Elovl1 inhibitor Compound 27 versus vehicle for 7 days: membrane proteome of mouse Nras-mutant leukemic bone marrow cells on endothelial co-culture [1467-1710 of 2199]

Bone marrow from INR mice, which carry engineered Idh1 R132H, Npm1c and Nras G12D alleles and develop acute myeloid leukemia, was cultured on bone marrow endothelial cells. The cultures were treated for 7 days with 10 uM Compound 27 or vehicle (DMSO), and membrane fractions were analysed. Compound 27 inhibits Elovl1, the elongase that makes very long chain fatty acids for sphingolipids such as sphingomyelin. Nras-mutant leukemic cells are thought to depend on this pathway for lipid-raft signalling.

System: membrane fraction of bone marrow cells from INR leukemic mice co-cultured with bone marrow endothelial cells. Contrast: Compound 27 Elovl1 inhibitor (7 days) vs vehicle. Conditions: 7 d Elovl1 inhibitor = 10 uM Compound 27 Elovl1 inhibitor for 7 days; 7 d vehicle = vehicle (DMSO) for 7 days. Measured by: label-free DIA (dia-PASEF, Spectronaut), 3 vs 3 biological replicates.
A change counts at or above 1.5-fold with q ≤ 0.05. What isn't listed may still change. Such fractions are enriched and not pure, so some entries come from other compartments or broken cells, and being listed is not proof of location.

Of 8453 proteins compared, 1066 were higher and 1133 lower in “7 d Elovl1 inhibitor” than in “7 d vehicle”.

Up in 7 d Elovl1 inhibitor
Very-long-chain (3R)-3-hydroxyacyl-CoA dehydratase 2 (Hacd2): 1.7-fold, 3/3 agree, q=0.01; 3'-5' exoribonuclease HELZ2 (Helz2): 1.7-fold, 3/3 agree, q=0.004; Transmembrane anterior posterior transformation protein 1 (Tapt1): 1.7-fold, 3/3 agree, q=0.01; RCC1 and BTB domain-containing protein 2 (Rcbtb2): 1.7-fold, 3/3 agree, q=0.009; H(+)/Cl(-) exchange transporter 6 (Clcn6): 1.7-fold, 3/3 agree, q=0.007; Receptor expression-enhancing protein 2 (Reep2): 1.7-fold, 3/3 agree, q=0.02; Plasminogen activator inhibitor 2, macrophage (Serpinb2): 1.7-fold, 3/3 agree, q=0.02; Mitochondrial pyruvate carrier 2 (Mpc2): 1.7-fold, 3/3 agree, q=0.02; B-cell differentiation antigen CD72 (Cd72): 1.7-fold, 3/3 agree, q=0.007; Glycoprotein-N-acetylgalactosamine 3-beta-galactosyltransferase 1 (C1galt1): 1.7-fold, 3/3 agree, q=0.005; TLC domain-containing protein 3A (Tlcd3a): 1.7-fold, 3/3 agree, q=0.01; Vesicle transport through interaction with t-SNAREs homolog 1B (Vti1b): 1.7-fold, 3/3 agree, q=0.004; Mast/stem cell growth factor receptor Kit (Kit): 1.7-fold, 3/3 agree, q=0.04; Vesicle-associated membrane protein 4 (Vamp4): 1.7-fold, 3/3 agree, q=0.004; Transcriptional repressor NF-X1 (Nfx1): 1.7-fold, 3/3 agree, q=0.04; Calpastatin (Cast): 1.7-fold, 3/3 agree, q=0.02; Cathepsin D (Ctsd): 1.7-fold, 3/3 agree, q=0.008; FUN14 domain-containing protein 2 (Fundc2): 1.7-fold, 3/3 agree, q=0.006; Sorting nexin-2 (Snx2): 1.7-fold, 3/3 agree, q=0.003; Glutaminyl-peptide cyclotransferase (Qpct): 1.7-fold, 3/3 agree, q=0.01; TBC1 domain family member 10A (Tbc1d10a): 1.7-fold, 3/3 agree, q=0.03; Polyprenol dehydrogenase (Dhrsx): 1.7-fold, 3/3 agree, q=0.006; Mitochondrial adenyl nucleotide antiporter SLC25A24 (Slc25a24): 1.7-fold, 3/3 agree, q=0.005; Peroxiredoxin-1 (Prdx1): 1.7-fold, 3/3 agree, q=0.02; Diacylglycerol kinase epsilon (Dgke): 1.7-fold, 3/3 agree, q=0.006; NADH dehydrogenase [ubiquinone] 1 alpha subcomplex assembly factor 2 (Ndufaf2): 1.7-fold, 3/3 agree, q=0.03; Ectonucleotide pyrophosphatase/phosphodiesterase family member 5 (Enpp5): 1.7-fold, 3/3 agree, q=0.01; Kelch-like protein 9 (Klhl9): 1.7-fold, 3/3 agree, q=0.01; Mitochondrial glycine transporter (Slc25a38): 1.7-fold, 3/3 agree, q=0.04; Iron-sulfur cluster transfer protein NUBPL (Nubpl): 1.7-fold, 3/3 agree, q=0.02.
Glycerol-3-phosphate acyltransferase 4 (Gpat4): 1.7-fold, 3/3 agree, q=0.005; Protein HID1 (Hid1): 1.7-fold, 3/3 agree, q=0.01; Transmembrane and coiled-coil domain-containing protein 3 (Tmco3): 1.7-fold, 3/3 agree, q=0.007; Carbohydrate sulfotransferase 14 (Chst14): 1.7-fold, 3/3 agree, q=0.004; Protein O-mannosyl-transferase TMTC3 (Tmtc3): 1.7-fold, 3/3 agree, q=0.005; Semaphorin-4C (Sema4c): 1.7-fold, 3/3 agree, q=0.009; ATP synthase F(0) complex subunit k, mitochondrial (Atp5mk): 1.7-fold, 3/3 agree, q=0.01; Epsin-2 (Epn2): 1.7-fold, 3/3 agree, q=0.007; ATP synthase F(0) complex subunit e, mitochondrial (Atp5me): 1.7-fold, 3/3 agree, q=0.05; XIAP-associated factor 1 (Xaf1): 1.7-fold, 3/3 agree, q=0.03; Ral GTPase-activating protein subunit alpha-2 (Ralgapa2): 1.7-fold, 3/3 agree, q=0.007; WD repeat-containing protein 41 (Wdr41): 1.7-fold, 3/3 agree, q=0.02; Kelch repeat and BTB domain-containing protein 8 (Kbtbd8): 1.7-fold, 3/3 agree, q=0.05; Large neutral amino acids transporter small subunit 4 (Slc43a2): 1.7-fold, 3/3 agree, q=0.01; Small ribosomal subunit protein uS2m (Mrps2): 1.7-fold, 3/3 agree, q=0.02; Microtubule-associated protein 4 (Map4): 1.7-fold, 3/3 agree, q=0.01; Phospholipid scramblase 4 (Plscr4): 1.7-fold, 3/3 agree, q=0.01; Serpin B6 (Serpinb6): 1.7-fold, 3/3 agree, q=0.006; Queuosine 5'-phosphate N-glycosylase/hydrolase (QNG1): 1.7-fold, 3/3 agree, q=0.01; Antiviral innate immune response receptor RIG-I (Rigi): 1.7-fold, 3/3 agree, q=0.01; Lipopolysaccharide-induced tumor necrosis factor-alpha factor homolog (Litaf): 1.7-fold, 3/3 agree, q=0.02; Sarcoplasmic/endoplasmic reticulum calcium ATPase regulator ARLN (Arln): 1.7-fold, 3/3 agree, q=0.02; Coiled-coil domain-containing protein 124 (Ccdc124): 1.7-fold, 3/3 agree, q=0.03; Surfeit locus protein 1 (Surf1): 1.7-fold, 3/3 agree, q=0.02; Cysteine sulfinic acid decarboxylase (Csad): 1.7-fold, 3/3 agree, q=0.02; Anoctamin-8 (Ano8): 1.7-fold, 3/3 agree, q=0.009; Solute carrier family 45 member 4 (Slc45a4): 1.7-fold, 3/3 agree, q=0.04; Phosphoinositide 3-kinase regulatory subunit 6 (Pik3r6): 1.7-fold, 3/3 agree, q=0.05; Ras-related protein Rap-2b (Rap2b): 1.7-fold, 3/3 agree, q=0.02; Tectonin beta-propeller repeat-containing protein 1 (Tecpr1): 1.7-fold, 3/3 agree, q=0.004.
Endothelial cell-specific chemotaxis regulator (Ecscr): 1.7-fold, 3/3 agree, q=0.009; Epoxide hydrolase 1 (Ephx1): 1.7-fold, 3/3 agree, q=0.01; UDP-N-acetylglucosamine--dolichyl-phosphate N-acetylglucosaminephosphotransferase (Dpagt1): 1.7-fold, 3/3 agree, q=0.01; Ankyrin repeat and MYND domain-containing protein 2 (Ankmy2): 1.7-fold, 3/3 agree, q=0.006; Ras-related protein Rab-6B (Rab6b): 1.7-fold, 3/3 agree, q=0.02; Transmembrane protein 104 (Tmem104): 1.7-fold, 3/3 agree, q=0.01; H-2 class II histocompatibility antigen gamma chain (Cd74): 1.7-fold, 3/3 agree, q=0.005; Choline/ethanolaminephosphotransferase 1 (Cept1): 1.7-fold, 3/3 agree, q=0.04; Membrane-bound glycerophospholipid O-acyltransferase 2 (Mboat2): 1.7-fold, 3/3 agree, q=0.01; C-type lectin domain family 4 member D (Clec4d): 1.7-fold, 3/3 agree, q=0.01; Ras-related protein Rab-35 (Rab35): 1.7-fold, 3/3 agree, q=0.008; Reticulon-4 (Rtn4): 1.7-fold, 3/3 agree, q=0.009; Phospholipase D2 (Pld2): 1.7-fold, 3/3 agree, q=0.01; Solute carrier family 22 member 18 (Slc67a1): 1.7-fold, 3/3 agree, q=0.02; 3-ketoacyl-CoA thiolase A, peroxisomal (Acaa1a): 1.7-fold, 3/3 agree, q=0.008; Folliculin-interacting protein 2 (Fnip2): 1.7-fold, 3/3 agree, q=0.02; Chitobiosyldiphosphodolichol beta-mannosyltransferase (Alg1): 1.7-fold, 3/3 agree, q=0.004; Procollagen-lysine,2-oxoglutarate 5-dioxygenase 1 (Plod1): 1.7-fold, 3/3 agree, q=0.01; Transmembrane protein 223 (Tmem223): 1.7-fold, 3/3 agree, q=0.006; CMRF35-like molecule 3 (Cd300ld3): 1.7-fold, 3/3 agree, q=0.006; rRNA N(6)-adenosine-methyltransferase ZCCHC4 (Zcchc4): 1.7-fold, 3/3 agree, q=0.03; CCR4-NOT transcription complex subunit 4 (Cnot4): 1.7-fold, 3/3 agree, q=0.01; Solute carrier family 35 member F6 (Slc35f6): 1.7-fold, 3/3 agree, q=0.02; Coiled-coil and C2 domain-containing protein 1A (Cc2d1a): 1.7-fold, 3/3 agree, q=0.01; B-cell receptor-associated protein 31 (Bcap31): 1.7-fold, 3/3 agree, q=0.009; AP-2 complex subunit mu (Ap2m1): 1.7-fold, 3/3 agree, q=0.02; Uncharacterized protein C6orf47 homolog (D17h6s53e): 1.7-fold, 3/3 agree, q=0.01; Myotubularin-related protein 13 (Sbf2): 1.7-fold, 3/3 agree, q=0.04; Major facilitator superfamily domain-containing protein 9 (Mfsd9): 1.7-fold, 3/3 agree, q=0.04; Guanine nucleotide exchange protein SMCR8 (Smcr8): 1.7-fold, 3/3 agree, q=0.02.
Beta-actin-like protein 2 (Actbl2): 1.7-fold, 3/3 agree, q=0.008; EH domain-containing protein 1 (Ehd1): 1.7-fold, 3/3 agree, q=0.04; Zinc finger FYVE domain-containing protein 26 (Zfyve26): 1.7-fold, 3/3 agree, q=0.005; Cytokine receptor common subunit gamma (Il2rg): 1.7-fold, 3/3 agree, q=0.03; Elongation factor 1-alpha 1 (Eef1a1): 1.7-fold, 3/3 agree, q=0.007; ATP-binding cassette sub-family C member 5 (Abcc5): 1.7-fold, 3/3 agree, q=0.005; Dephospho-CoA kinase domain-containing protein (Dcakd): 1.7-fold, 3/3 agree, q=0.01; UDP-galactose translocator (Slc35a2): 1.7-fold, 3/3 agree, q=0.03; Sialin (Slc17a5): 1.7-fold, 3/3 agree, q=0.03; Retinol dehydrogenase 13 (Rdh13): 1.7-fold, 3/3 agree, q=0.02; SH3 and PX domain-containing protein 2A (Sh3pxd2a): 1.7-fold, 3/3 agree, q=0.04; Bone marrow stromal antigen 2 (Bst2): 1.7-fold, 3/3 agree, q=0.02; Transmembrane protein 41B (Tmem41b): 1.7-fold, 3/3 agree, q=0.02; Sialidase-3 (Neu3): 1.7-fold, 3/3 agree, q=0.01; Palmitoyltransferase ZDHHC17 (Zdhhc17): 1.7-fold, 3/3 agree, q=0.02; Tripeptidyl-peptidase 1 (Tpp1): 1.7-fold, 3/3 agree, q=0.01; Ferritin heavy chain (Fth1): 1.7-fold, 3/3 agree, q=0.02; Platelet endothelial cell adhesion molecule (Pecam1): 1.7-fold, 3/3 agree, q=0.02; Vesicle-associated membrane protein 7 (Vamp7): 1.7-fold, 3/3 agree, q=0.01; Protein-S-isoprenylcysteine O-methyltransferase (Icmt): 1.7-fold, 3/3 agree, q=0.03; NEDD4 family-interacting protein 2 (Ndfip2): 1.7-fold, 3/3 agree, q=0.03; Integrin beta-3 (Itgb3): 1.7-fold, 3/3 agree, q=0.03; HIG1 domain family member 1A, mitochondrial (Higd1a): 1.7-fold, 3/3 agree, q=0.02; Plexin-B2 (Plxnb2): 1.7-fold, 3/3 agree, q=0.008; Cytochrome c oxidase assembly protein COX18, mitochondrial (Cox18): 1.7-fold, 3/3 agree, q=0.02; Gephyrin (Gphn): 1.7-fold, 3/3 agree, q=0.04; Ubiquitin-like protein ATG12 (Atg12): 1.6-fold, 3/3 agree, q=0.04; Ferredoxin-fold anticodon-binding domain-containing protein 1 homolog (Fdxacb1): 1.6-fold, 3/3 agree, q=0.01; Glutamine--fructose-6-phosphate aminotransferase [isomerizing] 1 (Gfpt1): 1.6-fold, 3/3 agree, q=0.02; Myoferlin (Myof): 1.6-fold, 3/3 agree, q=0.006.
GRAM domain-containing protein 4 (Gramd4): 1.6-fold, 3/3 agree, q=0.006; Proteasome subunit beta type-5 (Psmb5): 1.6-fold, 3/3 agree, q=0.02.

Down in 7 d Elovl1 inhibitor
Phospholipid-transporting ATPase VA (Atp10a): 1.8-fold, 3/3 agree, q=0.02; Coagulation factor XIII A chain (F13a1): 1.8-fold, 3/3 agree, q=0.03; Myelin expression factor 2 (Myef2): 1.8-fold, 3/3 agree, q=0.03; Neutral alpha-glucosidase C (Ganc): 1.8-fold, 3/3 agree, q=0.03; Peroxisomal coenzyme A diphosphatase NUDT7 (Nudt7): 1.8-fold, 3/3 agree, q=0.02; Transient receptor potential cation channel subfamily M member 2 (Trpm2): 1.7-fold, 3/3 agree, q=0.01; ORC ubiquitin ligase 1 (Obi1): 1.7-fold, 3/3 agree, q=0.02; Tissue alpha-L-fucosidase (Fuca1): 1.7-fold, 3/3 agree, q=0.01.
Nucleolar complex protein 4 homolog (Noc4l): 1.7-fold, 3/3 agree, q=0.02; Transcriptional repressor p66 alpha (Gatad2a): 1.7-fold, 3/3 agree, q=0.01; Thrombospondin-1 (Thbs1): 1.7-fold, 3/3 agree, q=0.01; U5 small nuclear ribonucleoprotein TSSC4 (Tssc4): 1.7-fold, 3/3 agree, q=0.03; U6 snRNA-associated Sm-like protein LSm5 (Lsm5): 1.7-fold, 3/3 agree, q=0.03; Rho-associated protein kinase 1 (Rock1): 1.7-fold, 3/3 agree, q=0.003; Cohesin subunit SA-2 (Stag2): 1.7-fold, 3/3 agree, q=0.004; Multiple inositol polyphosphate phosphatase 1 (Minpp1): 1.7-fold, 3/3 agree, q=0.004.
Arf-GAP with GTPase, ANK repeat and PH domain-containing protein 2 (Agap2): 1.7-fold, 3/3 agree, q=0.006; Nuclear receptor coactivator 2 (Ncoa2): 1.7-fold, 3/3 agree, q=0.004; Presequence protease, mitochondrial (Pitrm1): 1.7-fold, 3/3 agree, q=0.007; Nuclear pore complex protein Nup160 (Nup160): 1.7-fold, 3/3 agree, q=0.007; E3 ubiquitin-protein ligase Praja-1 (Pja1): 1.7-fold, 3/3 agree, q=0.03; Oxidoreductase NAD-binding domain-containing protein 1 (Oxnad1): 1.7-fold, 3/3 agree, q=0.01; 3-hydroxyanthranilate 3,4-dioxygenase (Haao): 1.7-fold, 3/3 agree, q=0.02; U1 small nuclear ribonucleoprotein 70 kDa (Snrnp70): 1.7-fold, 3/3 agree, q=0.007.
Deubiquitinase DESI2 (Desi2): 1.7-fold, 3/3 agree, q=0.02; Casein kinase II subunit beta (Csnk2b): 1.7-fold, 3/3 agree, q=0.01; Proteasome inhibitor PI31 subunit (Psmf1): 1.7-fold, 3/3 agree, q=0.007; Cyclin-dependent kinase 10 (Cdk10): 1.7-fold, 3/3 agree, q=0.03; Chromobox protein homolog 3 (Cbx3): 1.7-fold, 3/3 agree, q=0.02; DNA topoisomerase I, mitochondrial (Top1mt): 1.7-fold, 3/3 agree, q=0.04; Glutaredoxin-like protein C5orf63 homolog (Q9CWB7): 1.7-fold, 3/3 agree, q=0.03; Protein N-terminal asparagine amidohydrolase (Ntan1): 1.7-fold, 3/3 agree, q=0.04.
Histone-lysine N-methyltransferase NSD3 (Nsd3): 1.7-fold, 3/3 agree, q=0.04; Protein NDRG3 (Ndrg3): 1.7-fold, 3/3 agree, q=0.02; Zinc finger E-box-binding homeobox 2 (Zeb2): 1.7-fold, 3/3 agree, q=0.04; Peroxisomal trans-2-enoyl-CoA reductase (Pecr): 1.7-fold, 3/3 agree, q=0.007; DNA fragmentation factor subunit alpha (Dffa): 1.7-fold, 3/3 agree, q=0.03; Nucleophosmin (Npm1): 1.7-fold, 3/3 agree, q=0.04; Wings apart-like protein homolog (Wapl): 1.7-fold, 3/3 agree, q=0.004; Thioredoxin (Txn): 1.7-fold, 3/3 agree, q=0.04.
Nuclear receptor-binding protein (Nrbp1): 1.7-fold, 3/3 agree, q=0.03; Nucleolar complex protein 3 homolog (Noc3l): 1.7-fold, 3/3 agree, q=0.03; KH homology domain-containing protein 4 (Khdc4): 1.7-fold, 3/3 agree, q=0.02; DNA replication licensing factor MCM3 (Mcm3): 1.7-fold, 3/3 agree, q=0.02; Nucleolar protein 16 (Nop16): 1.7-fold, 3/3 agree, q=0.02; Nibrin (Nbn): 1.7-fold, 3/3 agree, q=0.02; Hydroxyacylglutathione hydrolase-like protein (Haghl): 1.7-fold, 3/3 agree, q=0.02; Serine/threonine-protein phosphatase 2A 65 kDa regulatory subunit A beta isoform (Ppp2r1b): 1.7-fold, 3/3 agree, q=0.004.
PHD finger protein 10 (Phf10): 1.7-fold, 3/3 agree, q=0.03; Adiponectin receptor protein 2 (Adipor2): 1.7-fold, 3/3 agree, q=0.03; Iron-sulfur cluster assembly 2 homolog, mitochondrial (Isca2): 1.7-fold, 3/3 agree, q=0.02; Zinc finger protein 511 (Znf511): 1.7-fold, 3/3 agree, q=0.02; Zinc finger FYVE domain-containing protein 21 (Zfyve21): 1.7-fold, 3/3 agree, q=0.01; Alpha-aminoadipic semialdehyde dehydrogenase (Aldh7a1): 1.7-fold, 3/3 agree, q=0.004; HSPB1-associated protein 1 (Hspbap1): 1.7-fold, 3/3 agree, q=0.01; Condensin complex subunit 2 (Ncaph): 1.7-fold, 3/3 agree, q=0.007.
Peptidyl-prolyl cis-trans isomerase-like 3 (Ppil3): 1.7-fold, 3/3 agree, q=0.03; C-X-C chemokine receptor type 1 (Cxcr1): 1.7-fold, 3/3 agree, q=0.02; Frataxin, mitochondrial (Fxn): 1.7-fold, 3/3 agree, q=0.04; D-2-hydroxyglutarate dehydrogenase, mitochondrial (D2hgdh): 1.7-fold, 3/3 agree, q=0.02; Haloacid dehalogenase-like hydrolase domain-containing 5 (Hdhd5): 1.7-fold, 3/3 agree, q=0.003; Biotinidase (Btd): 1.7-fold, 3/3 agree, q=0.03; Coiled-coil domain-containing protein 88B (Ccdc88b): 1.7-fold, 3/3 agree, q=0.02; Malate dehydrogenase, cytoplasmic (Mdh1): 1.7-fold, 3/3 agree, q=0.03.
Histone H1.4 (H1-4): 1.7-fold, 3/3 agree, q=0.03; TGF-beta-activated kinase 1 and MAP3K7-binding protein 3 (Tab3): 1.7-fold, 3/3 agree, q=0.04; Bromodomain adjacent to zinc finger domain protein 1A (Baz1a): 1.7-fold, 3/3 agree, q=0.03; Nucleoporin Nup37 (Nup37): 1.7-fold, 3/3 agree, q=0.004; Glyoxylate reductase/hydroxypyruvate reductase (Grhpr): 1.7-fold, 3/3 agree, q=0.006; Peptidyl-glycine alpha-amidating monooxygenase (Pam): 1.7-fold, 3/3 agree, q=0.004; RNA-binding region-containing protein 3 (Rnpc3): 1.7-fold, 3/3 agree, q=0.02; Suppressor of SWI4 1 homolog (Ppan): 1.7-fold, 3/3 agree, q=0.008.
Myocyte-specific enhancer factor 2A (Mef2a): 1.7-fold, 3/3 agree, q=0.02; 17S U2 SnRNP complex component HTATSF1 (Htatsf1): 1.7-fold, 3/3 agree, q=0.01; DNA replication licensing factor MCM7 (Mcm7): 1.7-fold, 3/3 agree, q=0.005; Periplakin (Ppl): 1.7-fold, 3/3 agree, q=0.02; Menin (Men1): 1.7-fold, 3/3 agree, q=0.04; Phosphoserine phosphatase (Psph): 1.7-fold, 3/3 agree, q=0.03; DnaJ homolog subfamily C member 3 (Dnajc3): 1.7-fold, 3/3 agree, q=0.03; Neural cell adhesion molecule L1-like protein (Chl1): 1.7-fold, 2/2 agree, q=0.03.
DNA repair protein RAD51 homolog 3 (Rad51c): 1.7-fold, 3/3 agree, q=0.03; G protein pathway suppressor 2 (Gps2): 1.7-fold, 3/3 agree, q=0.006; UV excision repair protein RAD23 homolog A (Rad23a): 1.7-fold, 3/3 agree, q=0.01; Malonyl-CoA-acyl carrier protein transacylase, mitochondrial (Mcat): 1.7-fold, 3/3 agree, q=0.008; Oxidation resistance protein 1 (Oxr1): 1.7-fold, 3/3 agree, q=0.02; Serine/threonine-protein kinase MARK2 (Mark2): 1.7-fold, 3/3 agree, q=0.01; Pyrroline-5-carboxylate reductase 2 (Pycr2): 1.7-fold, 3/3 agree, q=0.007; Ran-binding protein 9 (Ranbp9): 1.7-fold, 3/3 agree, q=0.01.
ADP-ribosylation factor GTPase-activating protein 1 (Arfgap1): 1.7-fold, 3/3 agree, q=0.03; Pleckstrin homology domain-containing family G member 5 (Plekhg5): 1.7-fold, 3/3 agree, q=0.04; AT-rich interactive domain-containing protein 4A (Arid4a): 1.7-fold, 3/3 agree, q=0.004; 26S proteasome regulatory subunit 10B (Psmc6): 1.7-fold, 3/3 agree, q=0.007; Mitochondrial ornithine transporter 1 (Slc25a15): 1.7-fold, 3/3 agree, q=0.009; Citron Rho-interacting kinase (Cit): 1.7-fold, 3/3 agree, q=0.008; DNA-directed RNA polymerase II subunit RPB7 (Polr2g): 1.7-fold, 3/3 agree, q=0.04; Phospholipid-transporting ATPase IF (Atp11b): 1.7-fold, 3/3 agree, q=0.004.
Septin-7 (Septin7): 1.7-fold, 3/3 agree, q=0.02; Ninein (Nin): 1.7-fold, 3/3 agree, q=0.02; Integrin alpha-L (Itgal): 1.7-fold, 3/3 agree, q=0.01; cAMP-dependent protein kinase type II-beta regulatory subunit (Prkar2b): 1.7-fold, 3/3 agree, q=0.02; Glucocorticoid modulatory element-binding protein 1 (Gmeb1): 1.7-fold, 3/3 agree, q=0.05; Ephrin type-A receptor 3 (Epha3): 1.7-fold, 3/3 agree, q=0.04; Tetratricopeptide repeat protein 14 (Ttc14): 1.7-fold, 3/3 agree, q=0.02; Ran GTPase-activating protein 1 (Rangap1): 1.7-fold, 3/3 agree, q=0.01.
Transcription elongation factor SPT6 (Supt6h): 1.7-fold, 3/3 agree, q=0.007; M-phase phosphoprotein 8 (Mphosph8): 1.7-fold, 3/3 agree, q=0.007; RNA-binding protein Musashi homolog 2 (Msi2): 1.7-fold, 3/3 agree, q=0.02; Rab9 effector protein with kelch motifs (Rabepk): 1.7-fold, 3/3 agree, q=0.02; L-xylulose reductase (Dcxr): 1.7-fold, 3/3 agree, q=0.03; UDP-N-acetylglucosamine--peptide N-acetylglucosaminyltransferase 110 kDa subunit (Ogt): 1.7-fold, 3/3 agree, q=0.02; Hyccin 2 (Hycc2): 1.7-fold, 3/3 agree, q=0.03; PHD finger protein 21A (Phf21a): 1.7-fold, 3/3 agree, q=0.03.
Dyslexia-associated protein KIAA0319-like protein (Kiaa0319l): 1.7-fold, 3/3 agree, q=0.004; Protein FAM151B (Fam151b): 1.7-fold, 3/3 agree, q=0.03; WD repeat-containing protein 3 (Wdr3): 1.7-fold, 3/3 agree, q=0.05; ATP synthase subunit s, mitochondrial (Dmac2l): 1.7-fold, 3/3 agree, q=0.008; Caspase-7 (Casp7): 1.7-fold, 3/3 agree, q=0.03; Phospholipid-transporting ATPase IA (Atp8a1): 1.7-fold, 3/3 agree, q=0.02; Protein disulfide-isomerase A6 (Pdia6): 1.7-fold, 3/3 agree, q=0.04; Protein arginine N-methyltransferase 7 (Prmt7): 1.7-fold, 3/3 agree, q=0.03.
Zinc finger protein AEBP2 (Aebp2): 1.7-fold, 3/3 agree, q=0.04; Rho guanine nucleotide exchange factor 3 (Arhgef3): 1.7-fold, 3/3 agree, q=0.03.